## Arabidopsis thaliana RPSaB (Small ribosomal subunit protein uS2y) [Q8H173]

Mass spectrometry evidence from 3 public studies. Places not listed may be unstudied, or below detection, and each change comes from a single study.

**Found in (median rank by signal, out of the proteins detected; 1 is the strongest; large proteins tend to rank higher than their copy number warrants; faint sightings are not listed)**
- mature pollen | rank 2000 of 3700 (1 study)

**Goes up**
- imbibed (48 h) vs after-ripened seeds, monosomal fraction [seeds of Arabidopsis thaliana accession Col-0]: 5× (n=3)

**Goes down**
- snap33-1 mutant vs wild type [12-day-old Arabidopsis thaliana seedlings]: 1.6× (n=3)